cyp140 – Putative cytochrome P450 140 in Mycobacterium tuberculosis

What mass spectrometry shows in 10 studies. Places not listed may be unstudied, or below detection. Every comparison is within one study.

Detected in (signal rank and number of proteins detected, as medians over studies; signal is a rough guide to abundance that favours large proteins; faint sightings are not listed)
- cultured cells: #950 of 2300 (8 studies, middle half 740 to 1100)

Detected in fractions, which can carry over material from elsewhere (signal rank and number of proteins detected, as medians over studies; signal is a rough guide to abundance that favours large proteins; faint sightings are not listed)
- cultured cells, inner membrane domain: #100 of 570 (1 study)

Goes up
- zinc-limited vs zinc-replete medium [Mycobacterium tuberculosis H37Rv cultures in Sauton's medium]: 5.3-fold (n=3)